== Lys-Trp ==

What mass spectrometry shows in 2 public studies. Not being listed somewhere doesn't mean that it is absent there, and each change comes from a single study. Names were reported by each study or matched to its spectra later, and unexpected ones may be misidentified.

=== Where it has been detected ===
  jejunum lumen (Homo sapiens) | 1 study
  small intestine lumen (microbial community with Homo sapiens) | 1 study
  stool (microbial community with Homo sapiens) | 1 study